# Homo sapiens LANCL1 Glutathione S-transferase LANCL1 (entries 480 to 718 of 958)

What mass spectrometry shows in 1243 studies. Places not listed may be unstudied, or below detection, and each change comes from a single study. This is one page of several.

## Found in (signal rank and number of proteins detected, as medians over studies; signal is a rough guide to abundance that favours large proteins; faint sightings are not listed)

* thyroid  no. 1200 of 2100 (2 studies, 1200 to 1300)
* activated CD4+ T cells  no. 1600 of 3400 (1 study)
* hepatic stellate cells  no. 2200 of 6400 (1 study)
* NT2-D1 cells  no. 1900 of 4800 (1 study)
* HMEC-1 cells  no. 1600 of 3300 (1 study)
* head and neck squamous cell carcinoma tumor  no. 2600 of 9200 (1 study)
* TT cells  no. 2400 of 8100 (1 study)
* ovarian carcinoma  no. 1800 of 4400 (1 study)
* RS4;11 cells  no. 2100 of 5800 (1 study)
* platelets  no. 1600 of 3500 (5 studies, 880 to 1900)
* HBEC3-KT cells  no. 1900 of 4600 (1 study)
* pericytes (Homo sapiens with Severe acute respiratory syndrome coronavirus 2)  no. 2200 of 6500 (1 study)
* oral squamous cell carcinoma  no. 1900 of 4600 (1 study)
* spleen  no. 1600 of 3200 (1 study)
* HPNE cells  no. 1900 of 4900 (1 study)
* HPAC cells  no. 1800 of 4300 (2 studies, 1400 to 2200)
* osteosarcoma cells  no. 2300 of 7100 (1 study)
* intestinal organoid monolayers (Homo sapiens with microbial community)  no. 2200 of 6300 (1 study)
* Caki-1 cells  no. 1300 of 2200 (1 study)
* myoblasts (Homo sapiens with Zika virus)  no. 1600 of 3300 (1 study)
* RD cells (Homo sapiens with Enterovirus A71)  no. 1400 of 2600 (1 study)
* HCT116 cells  no. 2100 of 5700 (28 studies, middle half 1700 to 2400)
* liver sinusoidal endothelial cells  no. 2300 of 6800 (1 study)
* SK-N-SH cells (Homo sapiens with Japanese encephalitis virus)  no. 1600 of 3200 (1 study)
* peripheral blood leukemia cells  no. 2100 of 5600 (3 studies, 1800 to 2500)
* 3D bone model  no. 1600 of 3300 (1 study)
* bile duct  no. 1900 of 4600 (1 study)
* bone marrow mesenchymal progenitor cells  no. 1700 of 3500 (1 study)
* iPSC-derived cardiac cells  no. 2300 of 6800 (1 study)
* HFF-1 cells  no. 2100 of 5400 (3 studies, 1200 to 2500)
* anus  no. 1400 of 2600 (1 study)
* astrocytes (Homo sapiens with Severe acute respiratory syndrome coronavirus 2)  no. 2100 of 5600 (1 study)
* SK-MEL-28 cells  no. 2400 of 7000 (2 studies, 2100 to 2700)
* iPSC-derived cardiomyocyte differentiation culture  no. 1900 of 4400 (1 study)
* myospheres  no. 1400 of 2500 (1 study)
* UPMM3 cells  no. 1600 of 3200 (1 study)
* lung alveoli  no. 1200 of 1700 (1 study)
* meibomian gland carcinoma cells  no. 1800 of 3800 (1 study)
* SUM159PT cells  no. 2200 of 5600 (5 studies, 1200 to 4400)
* T-REx-293 cells  no. 2400 of 7100 (2 studies, 2000 to 2800)
* infrarenal aorta  no. 1400 of 2300 (1 study)
* pancreatic ductal adenocarcinoma xenograft (Homo sapiens with Mus musculus)  no. 1500 of 2800 (1 study)
* cultured cancer cells  no. 2600 of 8300 (1 study)
* jejunal enterocytes  no. 2300 of 6200 (1 study)
* neutrophils  no. 1700 of 3200 (3 studies, 980 to 1800)
* A375 cells  no. 2300 of 6000 (10 studies, middle half 1900 to 2800)
* bone marrow leukemic blasts  no. 1400 of 2200 (1 study)
* nasal mucosa  no. 1800 of 4000 (1 study)
* SCC61 cells  no. 1700 of 3300 (1 study)
* LS1034 cells  no. 2600 of 7900 (1 study)
* HCT-15 cells  no. 2200 of 5900 (2 studies, 2200 to 2300)
* CD8+ CAR-T cells  no. 2300 of 6400 (1 study)
* ERα-CALUX cells  no. 2000 of 4700 (1 study)
* Ishikawa cells  no. 2200 of 5400 (2 studies, 1900 to 2400)
* tumor interstitial fluid  no. 1400 of 2200 (1 study)
* RPMI-8226 cells  no. 2300 of 6200 (2 studies, 1900 to 2800)
* MRC-5 cells (Homo sapiens with Simian adenovirus Y25 with Severe acute respiratory syndrome coronavirus 2)  no. 2300 of 5900 (1 study)
* ML-2 cells  no. 2200 of 5800 (1 study)
* HSMM-C3 cells  no. 1900 of 4100 (1 study)
* SIG-M5 cells  no. 2300 of 5800 (1 study)
* glioblastoma stem cells  no. 1700 of 3400 (1 study)
* bone marrow mesenchymal stem cells  no. 2200 of 5500 (2 studies, 1900 to 2500)
* SK-N-SH cells (Homo sapiens with West Nile virus)  no. 1700 of 3200 (1 study)
* CD3+ T cells  no. 1700 of 3100 (1 study)
* placenta  no. 1500 of 2500 (1 study)
* AMO-1 cells  no. 2200 of 5300 (1 study)
* Tig120 fibroblasts  no. 1800 of 3500 (1 study)
* neural progenitor cells  no. 2500 of 7300 (3 studies, 990 to 3000)
* bone marrow stromal stem cells  no. 1800 of 3700 (1 study)
* urothelial cells  no. 2600 of 7500 (1 study)
* HAP1 cells  no. 2500 of 7100 (10 studies, middle half 2200 to 2700)
* H9 embryonic stem cells  no. 2000 of 4600 (1 study)
* enteroids  no. 2400 of 6300 (1 study)
* SK-N-SH cells  no. 1700 of 3300 (1 study)
* MDA-MB-231 cells  no. 2300 of 5700 (22 studies, middle half 2100 to 2900)
* liver spheroids  no. 2300 of 5900 (1 study)
* monocytes  no. 1400 of 2300 (1 study)
* HFFF2 cells (Homo sapiens with Human betaherpesvirus 5)  no. 2500 of 6800 (1 study)
* A-498 cells  no. 2200 of 5300 (2 studies, 1800 to 2600)
* SK-N-SH cells (Homo sapiens with Severe acute respiratory syndrome coronavirus 2)  no. 2100 of 4600 (1 study)
* iPSC-derived macrophages  no. 2200 of 5300 (3 studies, 2200 to 6200)
* UPMM2 cells  no. 1700 of 3000 (1 study)
* MDA-MB-468 cells  no. 2400 of 6200 (4 studies, 2000 to 3900)
* neural stem cell spheroids  no. 1600 of 2600 (1 study)
* PNT1A cells  no. 2200 of 5300 (1 study)
* D283 Med cells  no. 3000 of 9600 (1 study)
* iPSC-derived endothelial cells  no. 2500 of 6700 (1 study)
* hepatic progenitor cells  no. 1800 of 3400 (1 study)
* cortical neurons  no. 1400 of 2200 (1 study)
* HaCaT cells  no. 2300 of 5800 (5 studies, 1100 to 2500)
* retinal pigment epithelium  no. 2600 of 7100 (1 study)
* HaCaT cells (Homo sapiens with Human alphaherpesvirus 1)  no. 2300 of 5800 (1 study)
* OCI-AML2 cells  no. 2200 of 5200 (2 studies, 2100 to 2400)
* MM.1S cells  no. 2400 of 5900 (7 studies, 1500 to 3500)
* monocyte-derived mature dendritic cells (Homo sapiens with Human alphaherpesvirus 1)  no. 2000 of 3900 (1 study)
* mesangial cells  no. 2600 of 6800 (1 study)
* astrocytes (Homo sapiens with Human immunodeficiency virus 1 with Severe acute respiratory syndrome coronavirus 2)  no. 2300 of 5600 (1 study)
* 1BR3-hTERT cells  no. 2700 of 7400 (1 study)
* RCC4 cells  no. 2500 of 6300 (1 study)
* granulosa cells  no. 2100 of 4600 (3 studies, 2000 to 2800)
* SUIT-2 cells  no. 1600 of 2500 (1 study)
* bladder cancer cell lines  no. 2200 of 4900 (1 study)
* mesenchymal stem cells  no. 2500 of 6300 (3 studies, 1900 to 3900)
* AGS cells  no. 2300 of 5300 (3 studies, 1800 to 2400)
* peripheral blood AML blasts  no. 2400 of 5500 (1 study)
* placental villi  no. 1800 of 3200 (1 study)
* cancer-associated fibroblasts  no. 2600 of 6700 (2 studies, 1000 to 4100)
* embryonic stem cells  no. 2900 of 8100 (4 studies, 1800 to 3000)
* OMM2.5 cells  no. 1800 of 3400 (1 study)
* PLB-985 cells  no. 2500 of 5900 (1 study)
* intestinal epithelial cell monolayers  no. 2400 of 5500 (1 study)
* Capan-2 cells  no. 2300 of 4900 (1 study)
* skin-derived mast cells  no. 2100 of 4100 (1 study)
* bronchoalveolar lavage fluid  no. 2200 of 4600 (1 study)
* HFFF-TERT fibroblasts  no. 2700 of 6900 (2 studies, 2400 to 3000)
* endothelial cells  no. 2100 of 4300 (1 study)
* synovial membrane  no. 2700 of 7000 (1 study)
* low-density neutrophils  no. 1900 of 3200 (1 study)
* hepatocytes  no. 2100 of 4100 (7 studies, 1500 to 3400)
* UT-7 cells  no. 2500 of 5900 (1 study)
* OKF6/TERT1 cells  no. 2100 of 4100 (1 study)
* T2 cells  no. 2300 of 4700 (1 study)
* placental villi (Homo sapiens with Zika virus)  no. 1900 of 3200 (1 study)
* N/TERT-1 keratinocytes  no. 2700 of 6900 (1 study)
* urothelial cells (Homo sapiens with BK polyomavirus)  no. 2900 of 7500 (1 study)
* MRC-5 cells  no. 2300 of 4700 (2 studies)
* trophectoderm stem cells  no. 1800 of 3000 (1 study)
* Caco-2 cells (Homo sapiens with Severe acute respiratory syndrome coronavirus 2)  no. 2400 of 5100 (4 studies, 1900 to 4000)
* MDA-MB-415 cells  no. 2100 of 4000 (1 study)
* JSQ-3 cells  no. 1900 of 3300 (1 study)
* KG-1 cells  no. 2600 of 6000 (1 study)
* Panc 10.05 cells  no. 2500 of 5500 (1 study)
* gastric cancer cell lines  no. 2900 of 7500 (1 study)
* Kasumi-1 cells  no. 2200 of 4500 (3 studies, 2100 to 2800)
* MOLT-4 cells  no. 2500 of 5600 (2 studies, 2300 to 2700)
* GP2d cells  no. 2700 of 6700 (1 study)
* coronary artery smooth muscle cells  no. 2000 of 3600 (2 studies, 1900 to 2100)
* Calu-3 cells (Homo sapiens with Severe acute respiratory syndrome coronavirus 2)  no. 2900 of 7400 (4 studies, 1700 to 4300)
* HPDE cells  no. 1700 of 2500 (1 study)
* HFFF-TERT fibroblasts (Homo sapiens with Vaccinia virus)  no. 2800 of 6900 (2 studies, 2600 to 3100)
* iPSC-derived neuronal cells  no. 3000 of 7600 (1 study)
* conventional CD4+ T cells  no. 1800 of 3000 (1 study)
* ileum  no. 2000 of 3500 (1 study)
* 451Lu cells  no. 2100 of 4000 (1 study)
* epithelial cells  no. 1800 of 2900 (1 study)
* U937 cells  no. 2600 of 5800 (5 studies, 1400 to 2900)
* diffuse intrinsic pontine glioma cells  no. 2000 of 3300 (1 study)
* bone marrow plasma cells  no. 2600 of 5900 (1 study)
* pleura  no. 2500 of 5500 (1 study)
* bronchial epithelial cells  no. 2300 of 4600 (2 studies, 1700 to 2900)
* microglia  no. 2900 of 7200 (1 study)
* jejunal enteroids  no. 2800 of 6700 (1 study)
* fibroblasts  no. 2900 of 6800 (5 studies, 970 to 3700)
* OV231 cells  no. 3000 of 7200 (1 study)
* adipose-derived stem cells  no. 1900 of 3100 (1 study)
* tumor  no. 2700 of 6200 (1 study)
* THP-1 macrophages (Homo sapiens with Vaccinia virus)  no. 3000 of 7200 (1 study)
* C3A cells  no. 2000 of 3400 (1 study)
* SD-1 cells  no. 2600 of 5700 (1 study)
* fibroblasts (Homo sapiens with human cytomegalovirus)  no. 2800 of 6600 (1 study)
* proximal tubular epithelial cells  no. 2800 of 6400 (1 study)
* NCI-H929 cells  no. 3200 of 8500 (1 study)
* PEO1 cells  no. 2800 of 6300 (1 study)
* Huh7 cells  no. 3000 of 7400 (8 studies, middle half 1800 to 4100)
* HLE-B3 cells  no. 2400 of 4600 (1 study)
* THP-1 macrophages  no. 2600 of 5500 (6 studies, 2400 to 3100)
* BT-549 cells  no. 3000 of 7000 (3 studies, 1600 to 3700)
* Caco-2 cells  no. 2800 of 6000 (4 studies, 1400 to 4000)
* aortic smooth muscle cells  no. 2600 of 5300 (1 study)
* H1944 cells  no. 1900 of 2700 (1 study)
* HFF-1 cells (Homo sapiens with Human betaherpesvirus 5)  no. 2600 of 5100 (1 study)
* 92-1 cells  no. 2000 of 2900 (1 study)
* internal thoracic artery endothelial cells  no. 2000 of 3000 (1 study)
* SiHa cells (Homo sapiens with Human papillomavirus type 16)  no. 2300 of 3900 (1 study)
* urothelial tumor cells  no. 2200 of 3700 (1 study)
* hepatocyte spheroids  no. 2100 of 3200 (3 studies, 1800 to 2100)
* BxPC-3 cells  no. 2100 of 3400 (2 studies, 2100 to 2200)
* OCI-Ly1 cells  no. 3300 of 7900 (1 study)
* LNCaP AI cells  no. 3000 of 6700 (1 study)
* dermal lymphatic endothelial cells  no. 2500 of 4600 (1 study)
* HCCLM3 cells  no. 2800 of 5800 (1 study)
* pluripotent stem cells  no. 2800 of 5600 (1 study)
* bronchial epithelial cells (Homo sapiens with Severe acute respiratory syndrome-related coronavirus)  no. 2800 of 5400 (1 study)
* OCI-AML5 cells  no. 2900 of 5900 (1 study)
* A431/CCKBR cells  no. 2200 of 3500 (1 study)
* valve interstitial cells  no. 3300 of 7600 (1 study)
* BT-20 cells  no. 2900 of 6000 (2 studies, 1800 to 4100)
* fibroblasts (Homo sapiens with Murine respirovirus)  no. 3300 of 7300 (1 study)
* 293T cells  no. 2800 of 5400 (2 studies, 1800 to 3800)
* MO3.13 cells  no. 2100 of 3200 (1 study)
* KM12 cells  no. 2500 of 4300 (1 study)
* HPAF-II cells  no. 2700 of 4900 (1 study)
* NCI-H1568 cells  no. 3300 of 7200 (1 study)
* SNU-423 cells  no. 3100 of 6600 (1 study)
* mature monocyte-derived dendritic cells  no. 2400 of 3800 (1 study)
* monocyte-derived mature dendritic cells  no. 2400 of 3900 (1 study)
* low-grade serous ovarian cancer cells  no. 2300 of 3400 (1 study)
* RKO cells  no. 3300 of 7000 (5 studies, 1200 to 4300)
* hepatocyte-like cells  no. 2200 of 3300 (1 study)
* placenta barrier model  no. 3300 of 7000 (1 study)
* monocyte-derived macrophages  no. 3000 of 5800 (3 studies, 2900 to 3000)
* Calu-3 cells  no. 3400 of 7400 (2 studies, 1700 to 5100)
* EGI-1 cells  no. 3000 of 5800 (1 study)
* Hep3B2.1-7 cells  no. 3200 of 6600 (1 study)
* A549 cells (Homo sapiens with Severe acute respiratory syndrome coronavirus 2)  no. 2600 of 4500 (3 studies, 1700 to 2800)
* Huh7 xenograft tumor (Homo sapiens with Mus musculus)  no. 2600 of 4400 (1 study)
* JJN-3 cells  no. 3600 of 8400 (1 study)
* SKM-1 cells  no. 3100 of 6000 (1 study)
* PL-21 cells  no. 3000 of 5700 (1 study)
* HEK293T cells (Homo sapiens with Severe acute respiratory syndrome coronavirus 2)  no. 2900 of 5200 (1 study)
* SW1990 cells  no. 3300 of 7000 (1 study)
* TEX cells  no. 3300 of 6800 (1 study)
* HFFF-TERT fibroblasts (Homo sapiens with Human betaherpesvirus 5)  no. 3300 of 7000 (2 studies, 2600 to 4100)
* bronchial epithelial cells (Homo sapiens with Severe acute respiratory syndrome coronavirus 2)  no. 2900 of 5400 (1 study)
* lung microvascular endothelial cells  no. 2700 of 4600 (1 study)
* coronary artery endothelial cells  no. 2800 of 4700 (3 studies, 1200 to 2900)
* luminal progenitor cells  no. 3100 of 5800 (1 study)
* iPSC-derived retinal pigment epithelium  no. 3500 of 7600 (1 study)
* AsPC-1 cells  no. 3000 of 5300 (2 studies, 2400 to 3600)
* RH36 cells  no. 2700 of 4300 (1 study)
* iPSC-derived microglia  no. 3300 of 6500 (3 studies, 1900 to 3800)
* OCI-AML3 cells  no. 2900 of 5200 (2 studies, 2700 to 3200)
* BeWo b30 cells  no. 2600 of 4000 (1 study)
* ME-1 cells  no. 3100 of 5800 (1 study)
* CD4+ T cells  no. 3700 of 7700 (3 studies, 1300 to 3800)
* tumor pericytes  no. 3200 of 5600 (1 study)
* HMC3 cells  no. 3900 of 8200 (1 study)
* 293T cells (Homo sapiens with Severe acute respiratory syndrome coronavirus 2)  no. 3700 of 7600 (1 study)
* MCF7 and T47D cells  no. 3700 of 7400 (1 study)
* LM2 cells  no. 3600 of 7100 (1 study)
* A375R cells  no. 3200 of 5600 (1 study)
* Mono-Mac-6 cells  no. 3300 of 6000 (1 study)
* cultured breast cell line  no. 3600 of 6900 (1 study)
* low-grade serous ovarian carcinoma cell lines  no. 3200 of 5500 (1 study)
* AC16 cells (Homo sapiens with Severe acute respiratory syndrome coronavirus 2)  no. 2900 of 4400 (1 study)
* MDA-MB-231-LM2 cells  no. 3300 of 5600 (1 study)
* OE33 cells  no. 3000 of 4600 (2 studies, 2400 to 3600)
* KYSE-270 cells  no. 4000 of 8300 (1 study)
* MM6 cells  no. 3400 of 5900 (1 study)